DMGV

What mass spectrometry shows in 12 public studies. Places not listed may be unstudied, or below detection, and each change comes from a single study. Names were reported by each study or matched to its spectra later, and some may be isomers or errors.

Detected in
blood plasma (Homo sapiens)	3 studies
feces (Homo sapiens)	2 studies
thyroid (Homo sapiens)	1 study
vitreous humor (Homo sapiens)	1 study
left ventricle (Homo sapiens)	1 study
right atrium (Homo sapiens)	1 study
right ventricle (Homo sapiens)	1 study
heart (Mus musculus)	1 study
liver (Mus musculus)	1 study
feces (Mus musculus)	1 study
blood plasma (Mus musculus)	1 study
portal vein plasma (Mus musculus)	1 study
cecal contents (Mus musculus)	1 study
blood plasma (Rattus norvegicus)	1 study
kidney (Rattus norvegicus)	1 study
liver (Rattus norvegicus)	1 study
feces (microbial community with Homo sapiens)	1 study

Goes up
septic shock with gram-negative bloodstream infection vs ICU controls [blood plasma of adult intensive care unit patients]: 3.5× (n=21)
129S1 vs C57BL/6J [cecal contents of male 129S1 mice fed a high-fat diet vs cecal contents of male C57BL/6J mice fed a high-fat diet]: 4.3× (n=6)
129S6 vs C57BL/6J [cecal contents of male 129S6 mice fed a high-fat diet vs cecal contents of male C57BL/6J mice fed a high-fat diet]: 4× (n=6)

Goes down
8 weeks of endurance training vs sedentary control, female rats [blood plasma of young adult female F344 rats]: 1.7× (n=5)
age 6 months vs birth [feces of infants and young children]: 3.5× (n=40)
age 24 months vs birth [feces of infants and young children]: 12× (n=40)
specific pathogen free microbiota vs germ-free [feces of adult male C57BL/6 mice]: 4.3× (n=6)